**AASDHPPT (L-aminoadipate-semialdehyde dehydrogenase-phosphopantetheinyl transferase), Bos taurus [A0A3Q1LL63]**

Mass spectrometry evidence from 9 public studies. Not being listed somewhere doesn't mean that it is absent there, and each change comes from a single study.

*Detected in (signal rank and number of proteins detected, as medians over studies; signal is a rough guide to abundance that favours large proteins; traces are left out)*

- granulosa cells	rank 1200 of 4100 (1 study)
- myoblasts	rank 1300 of 4800 (1 study)
- submandibular gland	rank 1500 of 3100 (1 study)
- blastocyst	rank 1400 of 2300 (1 study)
- MDBK cells (Bos taurus with Caprine alphaherpesvirus 1)	rank 2000 of 3100 (1 study)
- MDBK cells	rank 2000 of 3100 (1 study)
- kidney	rank 3000 of 5200 (1 study)
- anterior pituitary	rank 2600 of 3800 (1 study)

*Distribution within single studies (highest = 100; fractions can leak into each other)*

- oviduct decellularized extracellular matrix 100, ovarian medulla decellularized extracellular matrix 49, ovarian cortex decellularized extracellular matrix 47, endometrium decellularized extracellular matrix 35

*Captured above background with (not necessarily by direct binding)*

- anti-alpha4s pull-down vs OX8 control antibody pull-down [immunoprecipitates from bovine testis]: 4.9x (n=4)

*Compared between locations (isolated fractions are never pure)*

- endometrium vs oviduct [Bos taurus decellularized extracellular matrix]: 2.9x lower (n=10)